**URM1 Ubiquitin-related modifier 1, Gallus gallus**

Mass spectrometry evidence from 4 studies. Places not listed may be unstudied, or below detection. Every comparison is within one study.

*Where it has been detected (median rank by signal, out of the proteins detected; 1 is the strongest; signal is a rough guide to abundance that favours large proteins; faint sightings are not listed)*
• midbrain  rank 2000 of 5800 (1 study)
• DT40 cells  rank 2900 of 4100 (1 study)
• liver  rank 3400 of 5300 (1 study)
• brain  rank 4400 of 6300 (1 study)